Human cerebrospinal fluid proteins after nanoparticle set A corona enrichment versus direct digestion (anion-exchange flow-through) (rows 1–192 of 771)

Proteins in cerebrospinal fluid were either captured on engineered nanoparticle surfaces, where they form a protein corona, or processed directly without nanoparticles. Both preparations were then digested and passed over a mixed-mode anion exchange cartridge, which retains glycopeptides. The flow-through, holding mostly non-glycosylated peptides, was analysed. Nanoparticle coronas are meant to compress the wide abundance range of biofluids so that scarcer proteins can be detected, so differences here reflect what the particles capture rather than any change in the fluid itself.

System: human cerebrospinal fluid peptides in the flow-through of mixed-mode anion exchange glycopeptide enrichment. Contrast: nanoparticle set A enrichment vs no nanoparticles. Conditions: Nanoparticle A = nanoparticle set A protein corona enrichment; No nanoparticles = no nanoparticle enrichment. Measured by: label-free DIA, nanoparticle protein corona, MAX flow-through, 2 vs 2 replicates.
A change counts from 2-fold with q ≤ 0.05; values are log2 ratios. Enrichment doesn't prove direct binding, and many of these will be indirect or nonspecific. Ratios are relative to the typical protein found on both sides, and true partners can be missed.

Of 1917 proteins compared, 771 were enriched.

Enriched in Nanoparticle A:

| gene | accession | protein name | log2 fold change | q |
| --- | --- | --- | --- | --- |
| ZYX | Q15942 | Zyxin | +7.2 | 0.0002 |
| NCF1 | P14598 | Neutrophil cytosol factor 1 | +6.6 | 0.0003 |
| LTF | P02788 | Lactotransferrin | +5.9 | 0.001 |
| MPO | P05164 | Myeloperoxidase | +5.0 | 0.0002 |
| DEFA1 | P59665 | Neutrophil defensin 1 | +4.9 | 0.0002 |
| MDK | P21741 | Midkine | +4.7 | 0.001 |
| H2AC21 | Q8IUE6 | Histone H2A type 2-B | +4.6 | 0.0002 |
| CHAD | O15335 | Chondroadherin | +4.5 | 0.0002 |
| S100A9 | P06702 | Protein S100-A9 | +4.4 | 0.0004 |
| PPBP | P02775 | Platelet basic protein | +4.2 | 0.02 |
| LECT2 | O14960 | Leukocyte cell-derived chemotaxin-2 | +4.2 | 0.0003 |
| PADI4 | Q9UM07 | Protein-arginine deiminase type-4 | +4.1 | 0.0005 |
| C1QB | P02746 | Complement C1q subcomponent subunit B | +4.1 | 0.0002 |
| RPL7 | P18124 | Large ribosomal subunit protein uL30 | +4.0 | 0.0003 |
| MIA | Q16674 | Melanoma-derived growth regulatory protein | +4.0 | 0.0002 |
| LAMB1 | P07942 | Laminin subunit beta-1 | +4.0 | 0.0002 |
| ANG | P03950 | Angiogenin | +4.0 | 0.0002 |
| SERPINA5 | P05154 | Plasma serine protease inhibitor | +3.9 | 0.0003 |
| H1-4 | P10412 | Histone H1.4 | +3.9 | 0.0002 |
| BPI | P17213 | Bactericidal permeability-increasing protein | +3.9 | 0.0002 |
| SRPX | P78539 | Sushi repeat-containing protein SRPX | +3.9 | 0.0003 |
| GPX1 | P07203 | Glutathione peroxidase 1 | +3.8 | 0.03 |
| CXCL10 | P02778 | C-X-C motif chemokine 10 | +3.8 | 0.0003 |
| CILP | O75339 | Cartilage intermediate layer protein 1 | +3.8 | 0.0008 |
| MACROH2A1 | O75367 | Core histone macro-H2A.1 | +3.7 | 0.0003 |
| ESD | P10768 | S-formylglutathione hydrolase | +3.7 | 0.0002 |
| PPP2CB | P62714 | Serine/threonine-protein phosphatase 2A catalytic subunit beta isoform | +3.7 | 0.005 |
| H2AC11/H2AC20/H2AC18/… | P0C0S8 | Histone H2A type 1 | +3.7 | 0.001 |
| GASK1B | Q6UWH4 | Golgi-associated kinase 1B | +3.7 | 0.0005 |
| SEPTIN9 | Q9UHD8 | Septin-9 | +3.6 | 0.0004 |
| COL6A3 | P12111 | Collagen alpha-3(VI) chain | +3.6 | 0.0007 |
| PRELP | P51888 | Prolargin | +3.6 | 0.0003 |
| CFHR1 | Q03591 | Complement factor H-related protein 1 | +3.6 | 0.0002 |
| S100A8 | P05109 | Protein S100-A8 | +3.5 | 0.0002 |
| C1QTNF3 | Q9BXJ4 | Complement C1q tumor necrosis factor-related protein 3 | +3.5 | 0.0004 |
| RNASE3 | P12724 | Eosinophil cationic protein | +3.5 | 0.0003 |
| FRZB | Q92765 | Secreted frizzled-related protein 3 | +3.5 | 0.0006 |
| PAICS | P22234 | Bifunctional phosphoribosylaminoimidazole carboxylase/phosphoribosylaminoimidazole succinocarboxamide synthetase | +3.5 | 0.008 |
| CCT6A | P40227 | T-complex protein 1 subunit zeta | +3.5 | 0.008 |
| XRCC5 | P13010 | X-ray repair cross-complementing protein 5 | +3.5 | 0.004 |
| PCDH17 | O14917 | Protocadherin-17 | +3.5 | 0.0003 |
| HK1 | P19367 | Hexokinase-1 | +3.4 | 0.0004 |
| APEX1 | P27695 | DNA repair nuclease/redox regulator APEX1 | +3.4 | 0.0008 |
| CDH1 | P12830 | Cadherin-1 | +3.4 | 0.0002 |
| EGFLAM | Q63HQ2 | Pikachurin | +3.4 | 0.0003 |
| HNRNPD | Q14103 | Heterogeneous nuclear ribonucleoprotein D0 | +3.4 | 0.0002 |
| PTN | P21246 | Pleiotrophin | +3.4 | 0.03 |
| CORO1C | Q9ULV4 | Coronin-1C | +3.3 | 0.0007 |
| CXCL12 | P48061 | Stromal cell-derived factor 1 | +3.3 | 0.0002 |
| H3-3A | P84243 | Histone H3.3 | +3.3 | 0.0004 |
| COL16A1 | Q07092 | Collagen alpha-1(XVI) chain | +3.3 | 0.0003 |
| SND1 | Q7KZF4 | Staphylococcal nuclease domain-containing protein 1 | +3.3 | 0.0009 |
| C8B | P07358 | Complement component C8 beta chain | +3.3 | 0.0007 |
| COL12A1 | Q99715 | Collagen alpha-1(XII) chain | +3.3 | 0.0004 |
| EBI3 | Q14213 | Interleukin-27 subunit beta | +3.2 | 0.0005 |
| SFRP4 | Q6FHJ7 | Secreted frizzled-related protein 4 | +3.2 | 0.0003 |
| TGFB2 | P61812 | Transforming growth factor beta-2 proprotein | +3.2 | 0.006 |
| HMGB2 | P26583 | High mobility group protein B2 | +3.2 | 0.0002 |
| SEMA3B | Q13214 | Semaphorin-3B | +3.2 | 0.0002 |
| HABP2 | Q14520 | Factor VII-activating protease | +3.2 | 0.0002 |
| COL1A2 | P08123 | Collagen alpha-2(I) chain | +3.1 | 0.0003 |
| PGK1 | P00558 | Phosphoglycerate kinase 1 | +3.1 | 0.0007 |
| DLD | P09622 | Dihydrolipoyl dehydrogenase, mitochondrial | +3.1 | 0.0003 |
| OLA1 | Q9NTK5 | Obg-like ATPase 1 | +3.1 | 0.0007 |
| MNDA | P41218 | Myeloid cell nuclear differentiation antigen | +3.1 | 0.0003 |
| PEBP1 | P30086 | Phosphatidylethanolamine-binding protein 1 | +3.1 | 0.0002 |
| CFL1 | P23528 | Cofilin-1 | +3.1 | 0.0003 |
| MSN | P26038 | Moesin | +3.1 | 0.0002 |
| INHBA | P08476 | Inhibin beta A chain | +3.1 | 0.02 |
| ADA2 | Q9NZK5 | Adenosine deaminase 2 | +3.1 | 0.0009 |
| PKM | P14618 | Pyruvate kinase PKM | +3.1 | 0.0005 |
| TNFRSF6B | O95407 | Tumor necrosis factor receptor superfamily member 6B | +3.1 | 0.0003 |
| FHL1 | Q13642 | Four and a half LIM domains protein 1 | +3.1 | 0.0002 |
| COL14A1 | Q05707 | Collagen alpha-1(XIV) chain | +3.0 | 0.0002 |
| VCP | P55072 | Transitional endoplasmic reticulum ATPase | +3.0 | 0.0004 |
| C1QC | P02747 | Complement C1q subcomponent subunit C | +3.0 | 0.0002 |
| CHID1 | Q9BWS9 | Chitinase domain-containing protein 1 | +3.0 | 0.0006 |
| SVEP1 | Q4LDE5 | Sushi, von Willebrand factor type A, EGF and pentraxin domain-containing protein 1 | +3.0 | 0.001 |
| CPXM2 | Q8N436 | Inactive carboxypeptidase-like protein X2 | +3.0 | 0.0003 |
| RNASE6 | Q93091 | Ribonuclease K6 | +3.0 | 0.0008 |
| OLFML3 | Q9NRN5 | Olfactomedin-like protein 3 | +3.0 | 0.0006 |
| PCOLCE | Q15113 | Procollagen C-endopeptidase enhancer 1 | +3.0 | 0.0002 |
| PODN | Q7Z5L7 | Podocan | +3.0 | 0.03 |
| EZR | P15311 | Ezrin | +3.0 | 0.0004 |
| CPXM1 | Q96SM3 | Probable carboxypeptidase X1 | +2.9 | 0.0003 |
| F11 | P03951 | Coagulation factor XI | +2.9 | 0.0002 |
| APOB | P04114 | Apolipoprotein B-100 | +2.9 | 0.0004 |
| ABI3BP | Q7Z7G0 | Target of Nesh-SH3 | +2.9 | 0.0005 |
| GNB4 | Q9HAV0 | Guanine nucleotide-binding protein subunit beta-4 | +2.9 | 0.0003 |
| VWA1 | Q6PCB0 | von Willebrand factor A domain-containing protein 1 | +2.9 | 0.002 |
| CORO1A | P31146 | Coronin-1A | +2.9 | 0.0002 |
| CKM | P06732 | Creatine kinase M-type | +2.9 | 0.0004 |
| EPB41 | P11171 | Protein 4.1 | +2.9 | 0.0006 |
| CEL | P19835 | Bile salt-activated lipase | +2.9 | 0.0003 |
| COL4A1 | P02462 | Collagen alpha-1(IV) chain | +2.8 | 0.0003 |
| HS6ST1 | O60243 | Heparan-sulfate 6-O-sulfotransferase 1 | +2.8 | 0.001 |

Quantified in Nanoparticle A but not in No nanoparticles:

| symbol | protein id | name | replicates detected |
| --- | --- | --- | --- |
| H2BK1 | A0A2R8Y619 | Histone H2B type 2-K1 | 2/2 |
| COL28A1 | Q2UY09 | Collagen alpha-1(XXVIII) chain | 2/2 |
| IGSF10 | Q6WRI0 | Immunoglobulin superfamily member 10 | 2/2 |
| AZU1 | P20160 | Azurocidin | 2/2 |
| EIF3A | Q14152 | Eukaryotic translation initiation factor 3 subunit A | 2/2 |
| SYTL1 | Q8IYJ3 | Synaptotagmin-like protein 1 | 2/2 |
| IQGAP2 | Q13576 | Ras GTPase-activating-like protein IQGAP2 | 2/2 |
| ASPN | Q9BXN1 | Asporin | 2/2 |
| NMI | Q13287 | N-myc-interactor | 2/2 |
| CHST11 | Q9NPF2 | Carbohydrate sulfotransferase 11 | 2/2 |
| SEC23IP | Q9Y6Y8 | SEC23-interacting protein | 2/2 |
| PLCG2 | P16885 | 1-phosphatidylinositol 4,5-bisphosphate phosphodiesterase gamma-2 | 2/2 |
| SEC31A | O94979 | Protein transport protein Sec31A | 2/2 |
| CRIP1 | P50238 | Cysteine-rich protein 1 | 2/2 |
| PSMD13 | Q9UNM6 | 26S proteasome non-ATPase regulatory subunit 13 | 2/2 |
| MAT2B | Q9NZL9 | Methionine adenosyltransferase 2 subunit beta | 2/2 |
| RASAL3 | Q86YV0 | RAS protein activator like-3 | 2/2 |
| PPM1F | P49593 | Protein phosphatase 1F | 2/2 |
| HMOX1 | P09601 | Heme oxygenase 1 | 2/2 |
| CZIB | Q9NWV4 | CXXC motif containing zinc binding protein | 2/2 |
| SFRP2 | Q96HF1 | Secreted frizzled-related protein 2 | 2/2 |
| SERPINB10 | P48595 | Serpin B10 | 2/2 |
| NRG2 | O14511 | Pro-neuregulin-2, membrane-bound isoform | 2/2 |
| SMC3 | Q9UQE7 | Structural maintenance of chromosomes protein 3 | 2/2 |
| TMEM109 | Q9BVC6 | Voltage-gated monoatomic cation channel TMEM109 | 2/2 |
| DOK3 | Q7L591 | Docking protein 3 | 2/2 |
| KARS1 | Q15046 | Lysine--tRNA ligase | 2/2 |
| RRBP1 | Q9P2E9 | Ribosome-binding protein 1 | 2/2 |
| CPZ | Q66K79 | Carboxypeptidase Z | 2/2 |
| CHST12 | Q9NRB3 | Carbohydrate sulfotransferase 12 | 2/2 |
| PLCD1 | P51178 | 1-phosphatidylinositol 4,5-bisphosphate phosphodiesterase delta-1 | 2/2 |
| RPL10A | P62906 | Large ribosomal subunit protein uL1 | 2/2 |
| FNDC1 | Q4ZHG4 | Fibronectin type III domain-containing protein 1 | 2/2 |
| SF3A2 | Q15428 | Splicing factor 3A subunit 2 | 2/2 |
| FST | P19883 | Follistatin | 2/2 |
| SNRPD1 | P62314 | Small nuclear ribonucleoprotein Sm D1 | 2/2 |
| H1-10 | Q92522 | Histone H1.10 | 2/2 |
| SYNE1 | Q8NF91 | Nesprin-1 | 2/2 |
| GIMAP4 | Q9NUV9 | GTPase IMAP family member 4 | 2/2 |
| CORO7 | P57737 | Coronin-7 | 2/2 |
| SNRNP200 | O75643 | U5 small nuclear ribonucleoprotein 200 kDa helicase | 2/2 |
| TPP2 | P29144 | Tripeptidyl-peptidase 2 | 2/2 |
| CCL21 | O00585 | C-C motif chemokine 21 | 2/2 |
| BIN1 | O00499 | Myc box-dependent-interacting protein 1 | 2/2 |
| UNC13D | Q70J99 | Protein unc-13 homolog D | 2/2 |
| PSMB8 | P28062 | Proteasome subunit beta type-8 | 2/2 |
| CCDC80 | Q76M96 | Coiled-coil domain-containing protein 80 | 2/2 |
| DOCK2 | Q92608 | Dedicator of cytokinesis protein 2 | 2/2 |
| HDLBP | Q00341 | Vigilin | 2/2 |
| DOCK11 | Q5JSL3 | Dedicator of cytokinesis protein 11 | 2/2 |
| SNRPGP15/SNRPG | A8MWD9 | Putative small nuclear ribonucleoprotein G-like protein 15 | 2/2 |
| CRIP2 | P52943 | Cysteine-rich protein 2 | 2/2 |
| CSE1L | P55060 | Exportin-2 | 2/2 |
| PSMC4 | P43686 | 26S proteasome regulatory subunit 6B | 2/2 |
| RPL22 | P35268 | Large ribosomal subunit protein eL22 | 2/2 |
| STK10 | O94804 | Serine/threonine-protein kinase 10 | 2/2 |
| HDAC1 | Q13547 | Histone deacetylase 1 | 2/2 |
| HARS1 | P12081 | Histidine--tRNA ligase, cytoplasmic | 2/2 |
| PRPF8 | Q6P2Q9 | Pre-mRNA-processing-splicing factor 8 | 2/2 |
| RAC1 | P63000 | Ras-related C3 botulinum toxin substrate 1 | 2/2 |
| TRAF3IP1 | Q8TDR0 | TRAF3-interacting protein 1 | 2/2 |
| HGF | P14210 | Hepatocyte growth factor | 2/2 |
| LSM8 | O95777 | U6 snRNA-associated Sm-like protein LSm8 | 2/2 |
| APBB1IP | Q7Z5R6 | Amyloid beta A4 precursor protein-binding family B member 1-interacting protein | 2/2 |
| DKK2 | Q9UBU2 | Dickkopf-related protein 2 | 2/2 |
| VEGFC | P49767 | Vascular endothelial growth factor C | 2/2 |
| RPS13 | P62277 | Small ribosomal subunit protein uS15 | 2/2 |
| DERA | Q9Y315 | Deoxyribose-phosphate aldolase | 2/2 |
| UPF1 | Q92900 | Regulator of nonsense transcripts 1 | 2/2 |
| HMGA1 | P17096 | High mobility group protein HMG-I/HMG-Y | 2/2 |
| ACY1 | Q03154 | Aminoacylase-1 | 2/2 |
| CHST6 | Q9GZX3 | Carbohydrate sulfotransferase 6 | 2/2 |
| ASS1 | P00966 | Argininosuccinate synthase | 2/2 |
| FGFBP1 | Q14512 | Fibroblast growth factor-binding protein 1 | 2/2 |
| KIF5B | P33176 | Kinesin-1 heavy chain | 2/2 |
| LYN | P07948 | Tyrosine-protein kinase Lyn | 2/2 |
| RPS27 | P42677 | Small ribosomal subunit protein eS27 | 2/2 |
| MCM5 | P33992 | DNA replication licensing factor MCM5 | 2/2 |
| ATM | Q13315 | Serine-protein kinase ATM | 2/2 |
| ARHGAP1 | Q07960 | Rho GTPase-activating protein 1 | 2/2 |
| SNRPD2 | P62316 | Small nuclear ribonucleoprotein Sm D2 | 2/2 |
| DNAJA2 | O60884 | DnaJ homolog subfamily A member 2 | 2/2 |
| H2AZ1/H2AZ2 | P0C0S5 | Histone H2A.Z | 2/2 |
| RAB8A | P61006 | Ras-related protein Rab-8A | 2/2 |
| BMP6 | P22004 | Bone morphogenetic protein 6 | 2/2 |
| U2SURP | O15042 | U2 snRNP-associated SURP motif-containing protein | 2/2 |
| IMPDH2 | P12268 | Inosine-5'-monophosphate dehydrogenase 2 | 2/2 |
| RPS14 | P62263 | Small ribosomal subunit protein uS11 | 2/2 |
| RPS23 | P62266 | Small ribosomal subunit protein uS12 | 2/2 |
| LRRFIP1 | Q32MZ4 | Leucine-rich repeat flightless-interacting protein 1 | 2/2 |
| DHH | O43323 | Desert hedgehog protein | 2/2 |
| SNRPB/SNRPN | P14678 | Small nuclear ribonucleoprotein-associated proteins B and B' | 2/2 |
| CYFIP1 | Q7L576 | Cytoplasmic FMR1-interacting protein 1 | 2/2 |
| AHSA1 | O95433 | Activator of 90 kDa heat shock protein ATPase homolog 1 | 2/2 |
| ANGPTL3 | Q9Y5C1 | Angiopoietin-related protein 3 | 2/2 |
| CHSY3 | Q70JA7 | Chondroitin sulfate synthase 3 | 2/2 |

Neutrophil granule and cytosol proteins, including myeloperoxidase, lactotransferrin, neutrophil defensin 1, NCF1, PADI4, azurocidin and BPI, are among the rows most favoured by the particles. Several histones also rank high. These reflect capture preferences of the particle surfaces, and leukocyte material may partly come from cells present in the fluid.